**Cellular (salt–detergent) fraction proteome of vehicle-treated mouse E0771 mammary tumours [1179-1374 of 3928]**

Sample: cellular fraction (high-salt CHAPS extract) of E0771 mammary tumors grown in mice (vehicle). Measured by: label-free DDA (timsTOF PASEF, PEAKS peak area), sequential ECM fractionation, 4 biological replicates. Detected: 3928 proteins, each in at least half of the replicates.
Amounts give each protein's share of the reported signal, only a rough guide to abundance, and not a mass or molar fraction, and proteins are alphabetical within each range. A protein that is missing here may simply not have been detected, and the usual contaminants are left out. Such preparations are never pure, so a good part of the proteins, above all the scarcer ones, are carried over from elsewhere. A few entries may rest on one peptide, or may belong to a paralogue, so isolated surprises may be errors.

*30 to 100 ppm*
  Acetoacetyl-CoA synthetase (Aacs) | usual location: cytoplasm and cytosol
  ATP-binding cassette sub-family D member 3 (Abcd3) | usual location: peroxisome
  Costars family protein ABRACL (Abracl)
  Golgi resident protein GCP60 (Acbd3) | usual location: Golgi and mitochondrion
  Apoptotic chromatin condensation inducer in the nucleus (Acin1) | usual location: nucleus and nucleoplasm
  Protein argonaute-2 (Ago2) | usual location: cytoplasm and p-body
  Alkyldihydroxyacetonephosphate synthase, peroxisomal (Agps) | usual location: peroxisome
  Agrin (Agrn) | usual location: synapse and cell membrane
  Aldehyde dehydrogenase family 3 member A2 (Aldh3a2) | usual location: membrane and microsome membrane
  AMP deaminase 2 (Ampd2)
  AP-1 complex subunit gamma-1 (Ap1g1) | usual location: Golgi and cytoplasmic vesicle
  AP-3 complex subunit beta-1 (Ap3b1) | usual location: cytoplasmic vesicle and clathrin-coated vesicle membrane
  Amyloid beta A4 precursor protein-binding family B member 1-interacting protein (Apbb1ip) | usual location: cell membrane and cell projection
  Apoptosis inhibitor 5 (Api5) | usual location: nucleus and cytoplasm
  DNA dC->dU-editing enzyme APOBEC-3 (Apobec3) | usual location: cytoplasm
  MICOS complex subunit Mic27 (Apool) | usual location: mitochondrion
  Rho guanine nucleotide exchange factor 1 (Arhgef1) | usual location: cytoplasm and membrane
  Rho guanine nucleotide exchange factor 7 (Arhgef7) | usual location: cell junction and focal adhesion
  ADP-ribosylation factor-like protein 1 (Arl1) | usual location: Golgi and membrane
  Acid ceramidase (Asah1) | usual location: lysosome and secreted
  ATPase family AAA domain-containing protein 3A (Atad3a) | usual location: mitochondrion
  Plasma membrane calcium-transporting ATPase 1 (Atp2b1) | usual location: cell membrane and basolateral cell membrane
  ATP synthase F(0) complex subunit g, mitochondrial (Atp5mg) | usual location: mitochondrion
  ATP synthase F(0) complex subunit k, mitochondrial (Atp5mk) | usual location: mitochondrion
  V-type proton ATPase subunit H (Atp6v1h) | usual location: cytoplasmic vesicle and clathrin-coated vesicle membrane
  BRISC and BRCA1-A complex member 2 (Babam2) | usual location: cytoplasm and nucleus
  BAR/IMD domain-containing adapter protein 2 (Baiap2) | usual location: cytoplasm and membrane
  B-cell receptor-associated protein 31 (Bcap31) | usual location: endoplasmic reticulum
  Myc box-dependent-interacting protein 1 (Bin1) | usual location: nucleus and cytoplasm
  Dual E2 ubiquitin-conjugating enzyme/E3 ubiquitin-protein ligase BIRC6 (Birc6) | usual location: Golgi and endosome
  Transcription factor BTF3 (Btf3) | usual location: cytoplasm and nucleus
  eIF5-mimic protein 1 (Bzw2) | usual location: cytoplasm
  Cathelicidin antimicrobial peptide (Camp) | usual location: secreted and vesicle
  Calpain small subunit 1 (Capns1) | usual location: cytoplasm and cell membrane
  Calcium-regulated heat stable protein 1 (Carhsp1) | usual location: cytoplasm and p-body
  Coiled-coil domain-containing protein 22 (Ccdc22) | usual location: endosome and cytoplasm
  PAT complex subunit CCDC47 (Ccdc47) | usual location: endoplasmic reticulum and rough endoplasmic reticulum membrane
  Leukocyte surface antigen CD47 (Cd47) | usual location: cell membrane
  CD9 antigen (Cd9) | usual location: cell membrane and membrane
  CUGBP Elav-like family member 1 (Celf1) | usual location: nucleus and cytoplasm
  Centromere protein V (Cenpv) | usual location: chromosome and centromere
  CDGSH iron-sulfur domain-containing protein 1 (Cisd1) | usual location: mitochondrion
  Putative lipid scramblase CLPTM1 (Clptm1) | usual location: membrane
  Catechol O-methyltransferase (Comt) | usual location: cytoplasm and cell membrane
  COP9 signalosome complex subunit 8 (Cops8) | usual location: cytoplasm and nucleus
  Coronin-7 (Coro7) | usual location: Golgi and cytoplasmic vesicle
  Cytochrome c oxidase subunit 5A, mitochondrial (Cox5a) | usual location: mitochondrion
  Cytochrome c oxidase subunit 6C (Cox6c) | usual location: mitochondrion
  Oxygen-dependent coproporphyrinogen-III oxidase, mitochondrial (Cpox) | usual location: mitochondrion
  Quinone oxidoreductase (Cryz) | usual location: cytoplasm
  Lysosomal protective protein (Ctsa) | usual location: lysosome
  Cullin-5 (Cul5) | usual location: nucleus
  Lipoamide acyltransferase component of branched-chain alpha-keto acid dehydrogenase complex, mitochondrial (Dbt) | usual location: mitochondrion
  Probable ATP-dependent RNA helicase DDX56 (Ddx56) | usual location: nucleus and nucleolus
  Exosome complex exonuclease RRP44 (Dis3) | usual location: cytoplasm and nucleus
  Dihydrolipoyllysine-residue succinyltransferase component of 2-oxoglutarate dehydrogenase complex, mitochondrial (Dlst) | usual location: mitochondrion and nucleus
  DnaJ homolog subfamily B member 11 (Dnajb11) | usual location: endoplasmic reticulum
  DNA (cytosine-5)-methyltransferase 1 (Dnmt1) | usual location: nucleus and cytoplasm
  Developmentally-regulated GTP-binding protein 1 (Drg1) | usual location: nucleus and cytoplasm
  E3 ubiquitin-protein ligase DTX3L (Dtx3l) | usual location: cytoplasm and nucleus
  Dual specificity protein phosphatase 3 (Dusp3) | usual location: nucleus and cytoplasm
  Enhancer of mRNA-decapping protein 4 (Edc4) | usual location: cytoplasm and p-body
  EF-hand domain-containing protein D2 (Efhd2) | usual location: membrane raft
  Eukaryotic translation initiation factor 4 gamma 2 (Eif4g2)
  Eukaryotic translation initiation factor 5 (Eif5) | usual location: cytoplasm
  Elongator complex protein 1 (Elp1) | usual location: cytoplasm and nucleus
  Elongator complex protein 2 (Elp2) | usual location: cytoplasm and nucleus
  Elongator complex protein 3 (Elp3) | usual location: cytoplasm and nucleus
  Endoplasmic reticulum-Golgi intermediate compartment protein 1 (Ergic1) | usual location: endoplasmic reticulum and Golgi
  FH1/FH2 domain-containing protein 1 (Fhod1) | usual location: cytoplasm and cytosol
  Flotillin-1 (Flot1) | usual location: cell membrane and endosome
  Ferritin light chain 1 (Ftl1) | usual location: cytoplasm and cytoplasmic vesicle
  pre-rRNA 2'-O-ribose RNA methyltransferase FTSJ3 (Ftsj3) | usual location: nucleus and nucleolus
  Golgi-associated plant pathogenesis-related protein 1 (Glipr2) | usual location: Golgi
  Glia maturation factor beta (Gmfb)
  Guanine nucleotide-binding protein-like 3 (Gnl3) | usual location: nucleus and nucleolus
  Gephyrin (Gphn) | usual location: postsynaptic cell membrane and cell membrane
  Glutamate-rich WD repeat-containing protein 1 (Grwd1) | usual location: nucleus and nucleolus
  GTP-binding protein 1 (Gtpbp1) | usual location: cytoplasm
  Histone H3.3 (H3-3a) | usual location: nucleus and chromosome
  Hydroxymethylglutaryl-CoA synthase, cytoplasmic (Hmgcs1) | usual location: cytoplasm
  Heme oxygenase 2 (Hmox2) | usual location: microsome membrane and endoplasmic reticulum
  Heterogeneous nuclear ribonucleoprotein U-like protein 1 (Hnrnpul1) | usual location: nucleus
  Heat shock 70 kDa protein 14 (Hspa14) | usual location: cytoplasm and cytosol
  Ig gamma-1 chain C region, membrane-bound form (Ighg1) | usual location: cell membrane
  Immunoglobulin heavy constant mu (Ighm) | usual location: secreted and cell membrane
  Interferon-inducible GTPase 1 (Iigp1) | usual location: cytoplasm and nucleus
  Inositol 1,4,5-trisphosphate-gated calcium channel ITPR3 (Itpr3) | usual location: endoplasmic reticulum and cytoplasmic vesicle
  Lysine-specific histone demethylase 1A (Kdm1a) | usual location: nucleus and chromosome
  Importin subunit alpha-4 (Kpna3) | usual location: cytoplasm and nucleus
  LIM and SH3 domain protein 1 (Lasp1) | usual location: cytoplasm and cell cortex
  Neutrophil gelatinase-associated lipocalin (Lcn2) | usual location: secreted and cytoplasmic granule lumen
  Galectin-7 (Lgals7) | usual location: cytoplasm and nucleus
  Lamin-B2 (Lmnb2) | usual location: nucleus
  Leucine-rich repeat-containing protein 47 (Lrrc47)
  Protein LSM12 (Lsm12) | usual location: cytoplasm
  Putative RNA-binding protein Luc7-like 2 (Luc7l2) | usual location: nucleus and nucleoplasm
  Latexin (Lxn) | usual location: cytoplasm
  Protein MAK16 homolog (Mak16) | usual location: nucleus and nucleolus
  Mesencephalic astrocyte-derived neurotrophic factor (Manf) | usual location: secreted and endoplasmic reticulum
  Mitogen-activated protein kinase 12 (Mapk12) | usual location: cytoplasm and nucleus
  Calcium uniporter protein, mitochondrial (Mcu) | usual location: mitochondrion
  Methionine aminopeptidase 1 (Metap1) | usual location: cytoplasm
  MMS19 nucleotide excision repair protein homolog (Mms19) | usual location: nucleus and cytoplasm
  DNA mismatch repair protein Msh6 (Msh6) | usual location: nucleus and chromosome
  Unconventional myosin-Va (Myo5a)
  N-alpha-acetyltransferase 25, NatB auxiliary subunit (Naa25) | usual location: cytoplasm
  Nuclear cap-binding protein subunit 1 (Ncbp1) | usual location: nucleus and cytoplasm
  Nck-associated protein 1-like (Nckap1l) | usual location: membrane and cytoplasm
  Protein NDRG2 (Ndrg2) | usual location: cytoplasm and perinuclear region
  Neutrophilic granule protein (Ngp) | usual location: secreted and cytoplasmic granule
  60S ribosome subunit biogenesis protein NIP7 homolog (Nip7) | usual location: nucleus and nucleolus
  Ribosyldihydronicotinamide dehydrogenase [quinone] (Nqo2) | usual location: cytoplasm
  Nardilysin (Nrdc) | usual location: mitochondrion and cell projection
  Neuropilin-2 (Nrp2) | usual location: membrane
  NudC domain-containing protein 1 (Nudcd1) | usual location: cytoplasm and nucleus
  Nuclear pore complex protein Nup155 (Nup155) | usual location: nucleus and nuclear pore complex
  Nuclear pore complex protein Nup214 (Nup214) | usual location: nucleus and nuclear pore complex
  UDP-N-acetylglucosamine--peptide N-acetylglucosaminyltransferase 110 kDa subunit (Ogt) | usual location: cytoplasm and nucleus
  Platelet-activating factor acetylhydrolase IB subunit alpha1 (Pafah1b3) | usual location: cytoplasm
  Platelet-activating factor acetylhydrolase 2, cytoplasmic (Pafah2) | usual location: cytoplasm and membrane
  Propionyl-CoA carboxylase alpha chain, mitochondrial (Pcca) | usual location: mitochondrion
  PDZ and LIM domain protein 5 (Pdlim5) | usual location: postsynaptic density and presynapse
  Pyridoxal-dependent decarboxylase domain-containing protein 1 (Pdxdc1)
  Proline-, glutamic acid- and leucine-rich protein 1 (Pelp1) | usual location: nucleus and nucleolus
  Xaa-Pro dipeptidase (Pepd)
  Platelet-activating factor acetylhydrolase (Pla2g7) | usual location: secreted and extracellular space
  Procollagen-lysine,2-oxoglutarate 5-dioxygenase 2 (Plod2) | usual location: rough endoplasmic reticulum membrane
  GDP-fucose protein O-fucosyltransferase 1 (Pofut1) | usual location: endoplasmic reticulum
  Peptidyl-prolyl cis-trans isomerase-like 1 (Ppil1) | usual location: nucleus
  Protein phosphatase methylesterase 1 (Ppme1)
  Guanine nucleotide-exchange factor SEC12 (Preb) | usual location: endoplasmic reticulum and nucleus
  U4/U6 small nuclear ribonucleoprotein Prp4 (Prpf4) | usual location: nucleus
  Small ribosomal subunit protein mS39 (Ptcd3) | usual location: mitochondrion
  Prostaglandin reductase-3 (Ptgr3) | usual location: peroxisome
  Pumilio homolog 3 (Pum3) | usual location: nucleus and nucleolus
  Ras-related protein Rab-31 (Rab31) | usual location: early endosome and Golgi
  Ras-related protein Rab-35 (Rab35) | usual location: cell membrane and membrane
  Ras-related protein Rab-5B (Rab5b) | usual location: cell membrane and early endosome membrane
  mRNA export factor (Rae1) | usual location: cytoplasm and nucleus
  Reticulocalbin-2 (Rcn2) | usual location: endoplasmic reticulum
  Transcription factor p65 (Rela) | usual location: nucleus and cytoplasm
  Rho-related GTP-binding protein RhoG (Rhog) | usual location: cell membrane
  Replication protein A 14 kDa subunit (Rpa3) | usual location: nucleus
  RRP12-like protein (Rrp12) | usual location: nucleus and nucleolus
  Protein S100-A13 (S100a13) | usual location: cytoplasm and secreted
  Protein S100-A4 (S100a4) | usual location: secreted and nucleus
  Scaffold attachment factor B1 (Safb) | usual location: nucleus
  Spliceosome associated factor 3, U4/U6 recycling protein (Sart3) | usual location: nucleus and nucleoplasm
  Lysosome membrane protein 2 (Scarb2) | usual location: lysosome
  Succinate dehydrogenase cytochrome b560 subunit, mitochondrial (Sdhc) | usual location: mitochondrion
  Protein transport protein Sec61 subunit alpha isoform 1 (Sec61a1) | usual location: endoplasmic reticulum
  Selenide, water dikinase 1 (Sephs1) | usual location: cell membrane and nucleus
  Splicing factor 1 (Sf1) | usual location: nucleus
  Adapter Sh3bgrl (Sh3bgrl) | usual location: cytoplasm and cytosol
  Sialoadhesin (Siglec1) | usual location: cell membrane and secreted
  Superkiller complex protein 8 (Skic8) | usual location: nucleus and cytoplasm
  Monocarboxylate transporter 4 (Slc16a3) | usual location: cell membrane and basolateral cell membrane
  U1 small nuclear ribonucleoprotein A (Snrpa) | usual location: nucleus
  Sorting nexin-1 (Snx1) | usual location: endosome membrane and Golgi
  Sorting nexin-3 (Snx3) | usual location: early endosome and cytoplasmic vesicle
  Sterol O-acyltransferase 1 (Soat1) | usual location: endoplasmic reticulum
  Superoxide dismutase [Mn], mitochondrial (Sod2) | usual location: mitochondrion
  C-Jun-amino-terminal kinase-interacting protein 4 (Spag9) | usual location: cytoplasm and perinuclear region
  Signal peptidase complex subunit 1 (Spcs1) | usual location: endoplasmic reticulum
  Signal recognition particle 19 kDa protein (Srp19) | usual location: cytoplasm and nucleus
  Serine/arginine-rich splicing factor 2 (Srsf2) | usual location: nucleus and nucleoplasm
  Stimulator of interferon genes protein (Sting1) | usual location: endoplasmic reticulum and cytoplasm
  Succinate--CoA ligase [ADP-forming] subunit beta, mitochondrial (Sucla2) | usual location: mitochondrion
  Transcription elongation factor SPT5 (Supt5h) | usual location: nucleus
  Surfeit locus protein 4 (Surf4) | usual location: endoplasmic reticulum and Golgi
  Synaptogyrin-2 (Syngr2) | usual location: cytoplasmic vesicle membrane and cytoplasmic vesicle
  Transducin beta-like protein 2 (Tbl2)
  Transcription elongation factor A protein 1 (Tcea1) | usual location: nucleus
  Fructose-2,6-bisphosphatase TIGAR (Tigar) | usual location: cytoplasm and nucleus
  Transmembrane emp24 domain-containing protein 2 (Tmed2) | usual location: cytoplasmic vesicle membrane and cytoplasmic vesicle
  Trimethyllysine dioxygenase, mitochondrial (Tmlhe) | usual location: mitochondrion
  Torsin-1A-interacting protein 1 (Tor1aip1) | usual location: nucleus
  Tropomyosin alpha-1 chain (Tpm1) | usual location: cytoplasm and cytoskeleton
  E3 ubiquitin-protein ligase TRIP12 (Trip12) | usual location: nucleus and nucleoplasm
  tRNA (guanine(37)-N(1))-methyltransferase (Trmt5) | usual location: mitochondrion and nucleus
  Tubulin alpha-1A chain (Tuba1a) | usual location: cytoplasm and cytoskeleton
  Ubiquitin conjugation factor E4 B (Ube4b) | usual location: cytoplasm and nucleus
  Uroporphyrinogen decarboxylase (Urod) | usual location: cytoplasm and cytosol
  Ubiquitin carboxyl-terminal hydrolase 10 (Usp10) | usual location: cytoplasm and nucleus
  Ubiquitin carboxyl-terminal hydrolase 15 (Usp15) | usual location: cytoplasm and nucleus
  Ubiquitin carboxyl-terminal hydrolase 39 (Usp39) | usual location: nucleus
  U3 small nucleolar RNA-associated protein 15 homolog (Utp15) | usual location: nucleus and nucleolus
  U3 small nucleolar RNA-associated protein 18 homolog (Utp18) | usual location: nucleus and nucleolus
  Vesicle-associated membrane protein-associated protein B (Vapb) | usual location: endoplasmic reticulum
  WD repeat-containing protein 3 (Wdr3) | usual location: nucleus and nucleolus
  WD repeat-containing protein 43 (Wdr43) | usual location: nucleus and nucleolus
  WD repeat-containing protein 46 (Wdr46) | usual location: nucleus and nucleolus
  Exportin-7 (Xpo7) | usual location: cytoplasm and nucleus
  5'-3' exoribonuclease 2 (Xrn2) | usual location: nucleus and nucleolus
  Y-box-binding protein 1 (Ybx1) | usual location: cytoplasm and nucleus